## Tuftelin-interacting protein 11 (TFIP11), Homo sapiens (entries 1 to 270 of 541)

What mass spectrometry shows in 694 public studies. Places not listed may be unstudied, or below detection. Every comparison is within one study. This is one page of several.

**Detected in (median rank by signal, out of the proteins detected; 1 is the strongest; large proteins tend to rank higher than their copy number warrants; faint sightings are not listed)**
RCC4 cells; rank 210 of 6300 (1 study)
NCI-H929 cells; rank 300 of 8500 (1 study)
JJN-3 cells; rank 360 of 8400 (1 study)
SNU-C5 cells (Homo sapiens with Escherichia coli); rank 760 of 9100 (1 study)
SNU-C5 cells; rank 760 of 8000 (1 study)
iPSC-derived neural cells; rank 990 of 8300 (1 study)
fibroblasts (Homo sapiens with Human betaherpesvirus 5); rank 930 of 6900 (1 study)
RC-K8 cells; rank 1100 of 7800 (1 study)
Flp-In T-REx 293 cells; rank 1200 of 8300 (1 study)
LM2 cells; rank 1100 of 7400 (1 study)
ovarian clear cell carcinoma cells; rank 1000 of 6100 (1 study)
HL-60 cells; rank 1100 of 5700 (3 studies, 840 to 2100)
THP-1 macrophages (Homo sapiens with Vaccinia virus); rank 1200 of 7200 (1 study)
blood plasma; rank 340 of 590 (2 studies, 330 to 360)
Merkel cell carcinoma xenograft tumor (Homo sapiens with Mus musculus); rank 1500 of 11000 (1 study)
SK-MEL-28 cells; rank 1600 of 11000 (1 study)
Huh7 cells (Homo sapiens with MERS coronavirus); rank 1300 of 6900 (1 study)
OCI-Ly1 cells; rank 1400 of 7900 (1 study)
testis; rank 1300 of 5700 (1 study)
CD4+ CAR-T cells; rank 1200 of 5100 (1 study)
VL-17A cells; rank 1300 of 6100 (1 study)
Hep3B2.1-7 cells; rank 1400 of 6600 (1 study)
D283 Med cells; rank 1700 of 9600 (1 study)
SNU-423 cells; rank 1400 of 6600 (1 study)
NCI-H1568 cells; rank 1500 of 7200 (1 study)
cultured breast cell line; rank 1500 of 6900 (1 study)
MAST109 cells; rank 1700 of 8700 (1 study)
NALM-6 cells; rank 1600 of 8100 (1 study)
Mast97 cells; rank 1800 of 8700 (1 study)
1321N1 cells; rank 2000 of 11000 (1 study)
MCF10A cells; rank 1600 of 7200 (5 studies, 1200 to 3600)
HFFF-TERT fibroblasts (Homo sapiens with Human betaherpesvirus 5); rank 1600 of 7000 (2 studies, 1400 to 1900)
T-ALL cells; rank 1700 of 7500 (1 study)
KBM-7 cells; rank 1700 of 7500 (1 study)
293T cells; rank 1700 of 7600 (1 study)
Flp-In 293 cells; rank 1700 of 7700 (1 study)
TIG-3 cells; rank 1600 of 6700 (1 study)
osteosarcoma cells; rank 1700 of 7100 (1 study)
293T cells (Homo sapiens with Severe acute respiratory syndrome coronavirus 2); rank 1700 of 7600 (1 study)
KYSE-270 cells; rank 1800 of 8300 (1 study)
MDA-MB-231-LM2 cells; rank 1500 of 5600 (1 study)
LS180 cells; rank 2100 of 11000 (1 study)
naive pluripotent stem cells; rank 1300 of 4300 (1 study)
urothelial cells; rank 1800 of 7500 (1 study)
urothelial cells (Homo sapiens with BK polyomavirus); rank 1800 of 7500 (1 study)
K029A cells; rank 1700 of 6600 (1 study)
KCNR cells; rank 1900 of 8700 (1 study)
LNCaP AI cells; rank 1700 of 6700 (1 study)
HLE-B3 cells; rank 1400 of 4600 (1 study)
HT-1080 cells; rank 2000 of 8200 (3 studies, 1900 to 2600)
giant cell tumor of bone cells; rank 1800 of 7000 (1 study)
TEX cells; rank 1800 of 6800 (1 study)
COR-L24 cells; rank 2000 of 8500 (1 study)
cancer cell lines; rank 1800 of 6900 (2 studies, 1600 to 2000)
U1 cells (Homo sapiens with Human immunodeficiency virus 1); rank 1800 of 6400 (1 study)
Huh7 cells (Homo sapiens with Severe acute respiratory syndrome coronavirus 2); rank 1900 of 7600 (1 study)
embryoid bodies; rank 1900 of 7200 (1 study)
renal proximal tubular epithelial cells; rank 2000 of 7500 (1 study)
NB1 cells; rank 2100 of 8300 (2 studies, 1300 to 3000)
KM12L4a cells; rank 1800 of 5600 (1 study)
SK-N-BE(2) cells (Homo sapiens with Human alphaherpesvirus 3); rank 1800 of 5600 (1 study)
renal proximal tubular epithelial cells (Homo sapiens with BK polyomavirus); rank 2000 of 7500 (1 study)
RKO cells; rank 1800 of 5900 (7 studies, 1500 to 2400)
Huh7 cells (Homo sapiens with SARS coronavirus); rank 1900 of 6500 (1 study)
embryonic stem cells; rank 2000 of 7200 (5 studies, 1700 to 4500)
MEL202 R625G-DEG cells; rank 2100 of 7900 (1 study)
hESC-derived organoids; rank 2100 of 7200 (1 study)
cultured cancer cells; rank 2200 of 8300 (1 study)
iPSC-derived cardiac cells; rank 2000 of 6800 (1 study)
A375R cells; rank 1800 of 5600 (1 study)
451Lu cells; rank 1600 of 4000 (1 study)
iPSC-derived cardioids; rank 1700 of 4600 (1 study)
medulloblastoma tumor; rank 2300 of 8300 (1 study)
U937 cells; rank 1900 of 6100 (4 studies, 1400 to 3000)
BT-549 cells; rank 2100 of 7000 (3 studies, 2000 to 2200)
tumor; rank 2000 of 6200 (1 study)
DLD-1 cells; rank 2000 of 6600 (5 studies, 1500 to 3600)
neural stem cells; rank 2300 of 8400 (2 studies, 2100 to 2500)
Hs 578T cells; rank 1900 of 5600 (2 studies, 1500 to 2300)
Kasumi-1 cells; rank 1900 of 5900 (1 study)
skeletal muscle fibers; rank 1300 of 2800 (2 studies, 1200 to 1500)
SEM cells; rank 2300 of 8100 (1 study)
UT-7 cells; rank 2000 of 5900 (1 study)
SIG-M5 cells; rank 2000 of 5800 (1 study)
U2OS cells; rank 2100 of 6400 (15 studies, middle half 1800 to 2900)
GSC456 glioblastoma stem cells; rank 2200 of 7000 (1 study)
SK-BR-3 cells; rank 1900 of 5700 (2 studies, 1600 to 2300)
cervical squamous cell carcinoma cells; rank 2100 of 6300 (1 study)
bone marrow mesenchymal stem cells; rank 2200 of 7100 (1 study)
MFM223 and MDA-MB-231 cells; rank 2200 of 6900 (1 study)
T-REx-293 cells; rank 2200 of 7100 (2 studies, 2100 to 2300)
HEL92.1.7 cells; rank 2000 of 5800 (1 study)
A673 cells; rank 2000 of 5900 (2 studies, 1600 to 2400)
RH36 cells; rank 1700 of 4300 (1 study)
SU.86.86 cells; rank 2300 of 7900 (1 study)
MKL-1 cells (Homo sapiens with Merkel cell polyomavirus); rank 1700 of 3900 (1 study)
medulloblastoma; rank 2300 of 7700 (2 studies, 2200 to 2500)
HEK293T cells; rank 2000 of 5600 (38 studies, middle half 1600 to 2300)
SUM159PT cells; rank 2100 of 6400 (3 studies, 1800 to 2300)
MOLT-4 cells; rank 2000 of 5600 (2 studies)
OV81.2 cells; rank 2300 of 7200 (1 study)
T2 cells; rank 1900 of 4700 (1 study)
GAMG cells; rank 2300 of 7000 (2 studies, 2100 to 2400)
HEK293T cells (Homo sapiens with Severe acute respiratory syndrome coronavirus 2); rank 2000 of 5200 (1 study)
HEK293 cells; rank 2300 of 6900 (35 studies, middle half 1800 to 2500)
iPSC-derived neuronal cells; rank 2400 of 7600 (1 study)
N/TERT-1 keratinocytes; rank 2300 of 6900 (1 study)
Expi293F cells; rank 1600 of 3400 (1 study)
ARPE-19 cells; rank 2500 of 8300 (1 study)
SET-2 cells; rank 2100 of 5900 (1 study)
MDA-MB-468 cells; rank 2200 of 6200 (4 studies, 1500 to 2400)
BT-20 cells; rank 2500 of 8100 (1 study)
Calu-3 cells (Homo sapiens with Severe acute respiratory syndrome coronavirus 2); rank 2400 of 7400 (3 studies, 2300 to 4100)
RS4;11 cells; rank 2100 of 5800 (1 study)
OV231 cells; rank 2400 of 7200 (1 study)
A549 cells (Homo sapiens with Simian adenovirus Y25 with Severe acute respiratory syndrome coronavirus 2); rank 2200 of 6400 (1 study)
MDA-MB-435 cells; rank 1300 of 2000 (1 study)
mesangial cells; rank 2300 of 6800 (1 study)
ME-1 cells; rank 2100 of 5800 (1 study)
A549-ACE2 cells (Homo sapiens with Severe acute respiratory syndrome coronavirus 2); rank 2100 of 5700 (3 studies, 2000 to 3200)
PLB-985 cells; rank 2200 of 5900 (1 study)
skin tumor; rank 2300 of 6500 (1 study)
PL-21 cells; rank 2200 of 5700 (1 study)
HAP1 cells; rank 2400 of 7100 (10 studies, middle half 1900 to 2500)
T47D cells; rank 2100 of 5600 (3 studies, 1900 to 2300)
SK-N-BE(2) cells; rank 2300 of 6600 (2 studies, 1900 to 2700)
OVCAR-8 cells; rank 2300 of 6600 (1 study)
SH-SY5Y cells; rank 2500 of 7500 (12 studies, middle half 2100 to 2800)
NB4 cells; rank 2200 of 6000 (1 study)
CHME3 cells; rank 1800 of 3800 (1 study)
SW620 cells; rank 2300 of 6700 (4 studies, 1400 to 3700)
A549-ACE2 cells; rank 2200 of 5700 (3 studies, 1900 to 3500)
Ishikawa cells; rank 2400 of 6800 (1 study)
THP-1 cells; rank 2200 of 5900 (13 studies, middle half 1600 to 2800)
HaCaT cells; rank 2600 of 8400 (3 studies, 2500 to 3800)
OCI-AML5 cells; rank 2200 of 5900 (1 study)
glioblastoma cells; rank 2500 of 7200 (3 studies, 1800 to 5200)
KG-1 cells; rank 2200 of 6000 (1 study)
HCT116 cells; rank 2300 of 6000 (23 studies, middle half 1900 to 2700)
Burkitt lymphoma tumor; rank 2000 of 4900 (1 study)
EOL-1 cells; rank 2200 of 5900 (1 study)
AML blasts; rank 2200 of 5800 (2 studies, 1800 to 2700)
memory T cells; rank 2200 of 5500 (1 study)
TT cells; rank 2600 of 8100 (1 study)
QBI-293 cells; rank 2500 of 7000 (1 study)
SKM-1 cells; rank 2300 of 6000 (1 study)
induced pluripotent stem cells; rank 2600 of 7800 (12 studies, middle half 2300 to 3000)
Jurkat cells; rank 2400 of 6500 (13 studies, middle half 1700 to 2700)
HEK293 Flp-In cells; rank 2700 of 8400 (1 study)
MOLM-13 cells; rank 2300 of 5800 (3 studies, 2200 to 3400)
OCI-AML2 cells; rank 2200 of 5200 (2 studies)
HFF-1 cells (Homo sapiens with Human betaherpesvirus 5); rank 2100 of 5100 (1 study)
OCI-AML3 cells; rank 2200 of 5200 (2 studies, 2100 to 2300)
RD cells; rank 2700 of 7700 (2 studies, 2100 to 3200)
MDA-MB-231 cells; rank 2300 of 5700 (23 studies, middle half 1800 to 3000)
SaOS-2 cells; rank 2500 of 7000 (1 study)
ML-2 cells; rank 2300 of 5800 (1 study)
osteoblasts; rank 2600 of 7100 (1 study)
A375 cells; rank 2400 of 6100 (11 studies, middle half 1800 to 3200)
HFFF2 cells (Homo sapiens with Human betaherpesvirus 5); rank 2500 of 6800 (1 study)
MCF-7 cells; rank 2500 of 6900 (15 studies, middle half 2200 to 3100)
H460 cells; rank 2500 of 6500 (1 study)
proximal tubular epithelial cells; rank 2400 of 6400 (1 study)
kidney tubular epithelial cells; rank 2900 of 9200 (1 study)
ACH-3P cells; rank 1600 of 2600 (1 study)
NBL-S cells; rank 1900 of 3900 (1 study)
fibroblasts (Homo sapiens with human cytomegalovirus); rank 2500 of 6600 (1 study)
Caco-2 cells (Homo sapiens with Severe acute respiratory syndrome coronavirus 2); rank 2200 of 5200 (3 studies, 2000 to 2500)
WaGa cells (Homo sapiens with Merkel cell polyomavirus); rank 2000 of 4200 (1 study)
CD4+CCR6+ T cells; rank 2200 of 5000 (1 study)
GP2d cells; rank 2500 of 6200 (1 study)
AMO-1 cells; rank 1600 of 2600 (1 study)
OVCAR-3 cells; rank 2900 of 8700 (2 studies, 2200 to 3700)
SW1990 cells; rank 2600 of 7000 (1 study)
NCI-H660 cells; rank 3100 of 9500 (1 study)
MM.1S cells; rank 2500 of 6400 (6 studies, 1500 to 3400)
ventricular zone; rank 1600 of 2600 (1 study)
stem cell-derived cerebral organoids; rank 2400 of 5600 (1 study)
CD4+ T cells; rank 2800 of 7700 (2 studies, 2200 to 3400)
JeKo-1 cells; rank 2400 of 5500 (1 study)
RPMI-8226 cells; rank 2500 of 6200 (2 studies, 2300 to 2700)
SD-1 cells; rank 2400 of 5700 (1 study)
lymphoma cell lines; rank 3000 of 9100 (1 study)
pancreatic cancer cells; rank 2500 of 6300 (3 studies, 1700 to 3600)
Huh7 cells; rank 2700 of 7400 (9 studies, middle half 2600 to 2900)
SW480 cells; rank 2700 of 6900 (7 studies, 1200 to 3400)
LS1034 cells; rank 2800 of 7900 (1 study)
cortical plate; rank 1600 of 2600 (1 study)
neuroblastoma cells; rank 2000 of 3800 (1 study)
KG-1a cells; rank 2500 of 6000 (1 study)
naive T cells; rank 2400 of 5400 (1 study)
Ewing sarcoma xenograft tumors (Homo sapiens with Mus musculus); rank 2400 of 5600 (1 study)
OE33 cells; rank 2200 of 4600 (2 studies, 2000 to 2300)
A549-hACE2 cells (Homo sapiens with Severe acute respiratory syndrome coronavirus 2); rank 2700 of 6700 (1 study)
A549-hACE2 cells; rank 2700 of 6700 (1 study)
patient-derived tumoroids; rank 2700 of 6600 (1 study)
MIA PaCa-2 cells; rank 2600 of 6100 (7 studies, 1800 to 4000)
prostate tumor orthograft (Homo sapiens with Mus musculus); rank 1800 of 3100 (1 study)
iPSC-derived cardiomyocytes; rank 3100 of 8600 (2 studies, 2800 to 3400)
KM12 cells; rank 2400 of 5500 (2 studies, 2000 to 2900)
K562 cells; rank 2600 of 6200 (20 studies, middle half 2100 to 3000)
UM-UC-3 cells; rank 2400 of 5200 (1 study)
MM6 cells; rank 2500 of 5900 (1 study)
trophectoderm-like cells; rank 3100 of 8600 (1 study)
HFFF-TERT fibroblasts; rank 2800 of 6900 (2 studies, 2400 to 3100)
HK-2 cells; rank 2300 of 4600 (2 studies, 2200 to 2300)
RMG-1 cells; rank 1700 of 2500 (1 study)
HFFF-TERT fibroblasts (Homo sapiens with human cytomegalovirus); rank 2600 of 5800 (1 study)
SW1463 cells; rank 3100 of 8600 (1 study)
bone marrow plasma cells; rank 2400 of 4900 (2 studies, 2100 to 2600)
PeTa cells; rank 2000 of 3700 (1 study)
NLF cells; rank 2000 of 3600 (1 study)
induced neurons; rank 3000 of 7600 (3 studies, 2000 to 3400)
head and neck squamous cell carcinoma tumor; rank 3300 of 9200 (1 study)
LP-1 cells; rank 3100 of 8100 (1 study)
HFFF-TERT fibroblasts (Homo sapiens with Vaccinia virus); rank 2900 of 6900 (2 studies, 2500 to 3200)
CD8+ CAR-T cells; rank 2700 of 6400 (1 study)
acute myeloid leukemia cells; rank 2300 of 4300 (1 study)
neural progenitor cells; rank 3000 of 7300 (3 studies, 2400 to 3000)
hepatocyte spheroids; rank 2000 of 3200 (1 study)
iPSC-derived retinal pigment epithelium; rank 3000 of 7600 (1 study)
22Rv1 cells; rank 2700 of 6000 (5 studies, 1800 to 3100)
colon cancer cells; rank 2700 of 6100 (1 study)
OMM2.3 cells; rank 2000 of 3300 (1 study)
peripheral blood AML blasts; rank 2600 of 5500 (1 study)
SiHa cells (Homo sapiens with Human papillomavirus type 16); rank 2200 of 3900 (1 study)
MEG-01 cells; rank 3000 of 7300 (2 studies, 2800 to 3200)
SKOV3-IP1 cells; rank 2800 of 6300 (1 study)
HT-29 cells; rank 3200 of 8300 (4 studies, 2500 to 4100)
ERα-CALUX cells; rank 2400 of 4700 (1 study)
Calu-3 cells; rank 3100 of 7400 (2 studies, 2200 to 4000)
T24 cells; rank 3100 of 7700 (2 studies, 2800 to 3500)
1BR3-hTERT cells; rank 3100 of 7400 (1 study)
SeAx cells; rank 2100 of 3500 (1 study)
kidney tubules; rank 2500 of 5000 (1 study)
SK-MEL-2 cells; rank 2900 of 6600 (1 study)
Huh1 cells; rank 2700 of 5900 (2 studies, 2400 to 3100)
iPSC-derived myoblasts; rank 2700 of 5700 (1 study)
HepG2 cells; rank 3000 of 7000 (16 studies, middle half 2300 to 3200)
mobilized peripheral blood CD34+ cells; rank 3300 of 8300 (1 study)
HSMM-C3 cells; rank 2300 of 4100 (1 study)
HMy2.C1R cells; rank 3200 of 7700 (1 study)
iPSC-derived dopaminergic neurons; rank 3400 of 8800 (1 study)
NCI-H2030 cells; rank 2800 of 6200 (1 study)
Panc 10.05 cells; rank 2700 of 5500 (1 study)
HaCaT cells (Homo sapiens with Human alphaherpesvirus 1); rank 2700 of 5800 (1 study)
HCCLM3 cells; rank 2800 of 5800 (1 study)
PC-3 cells; rank 3100 of 7200 (6 studies, 2300 to 3700)
A-498 cells; rank 3100 of 7400 (1 study)
tumor pericytes; rank 2700 of 5600 (1 study)
OECM-1 cells; rank 3000 of 6700 (1 study)
C-28/I2 cells; rank 2200 of 3800 (1 study)
KMS-34 cells; rank 2500 of 4700 (1 study)
leukemic stem/progenitor cells; rank 3200 of 7800 (1 study)
HPB-ALL cells; rank 2100 of 3200 (1 study)
AsPC-1 cells; rank 3000 of 6700 (1 study)
pancreas; rank 2900 of 6200 (1 study)
WM239A cells; rank 3100 of 7200 (1 study)
MCF7 and T47D cells; rank 3200 of 7400 (1 study)
DU145 cells; rank 2900 of 6200 (2 studies, 2200 to 3600)
lung; rank 3600 of 9800 (2 studies, 2500 to 4800)
A2780 cells; rank 3200 of 7600 (2 studies, 2900 to 3500)
astrocytes; rank 2800 of 5600 (1 study)
BT-474 cells; rank 2800 of 5800 (4 studies, 1800 to 3800)
DAOY cells; rank 2900 of 5900 (2 studies, 2400 to 3300)
cancer-associated fibroblasts; rank 3100 of 6700 (2 studies, 2700 to 3400)
HPAC cells; rank 2900 of 6100 (1 study)
PSN1 cells; rank 3500 of 8900 (1 study)
ovarian tumor; rank 3200 of 7300 (3 studies, 3100 to 4400)
lentoid bodies; rank 3500 of 8700 (1 study)